**Proximity partners of C-terminally miniTurbo-tagged ATG13 in human cells**

ATG13 links the kinase ULK1 to ATG101 and FIP200 within the complex that initiates autophagy. Here the HA-miniTurbo biotin ligase was fused to the C-terminus of ATG13 to biotinylate neighbouring proteins in living cells. The captured proteins were compared by SILAC with those labelled by an HA-miniTurbo-GFP control.

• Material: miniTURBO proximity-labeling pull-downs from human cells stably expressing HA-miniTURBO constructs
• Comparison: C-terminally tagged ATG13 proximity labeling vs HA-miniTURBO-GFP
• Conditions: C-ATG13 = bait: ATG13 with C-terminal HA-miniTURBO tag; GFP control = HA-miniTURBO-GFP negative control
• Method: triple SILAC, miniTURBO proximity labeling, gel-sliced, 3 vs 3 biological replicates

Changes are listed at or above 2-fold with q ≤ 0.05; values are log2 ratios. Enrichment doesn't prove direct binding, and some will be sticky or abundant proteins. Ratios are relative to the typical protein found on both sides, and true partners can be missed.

Of 3474 proteins tested, 8 were enriched.

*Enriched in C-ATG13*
• ATG13 — +4.1
• ATG101 — +3.8
• ULK1 — +2.0
• RUSC2 — +1.8
• TRIM24 — +1.5
• IFI16 — +1.4
• MED23 — +1.2
• SYTL4 — +1.2

Few proteins stand out with this fusion. ATG101, the direct binding partner of ATG13 through their HORMA domains, is enriched almost as strongly as the bait, and ULK1 follows it.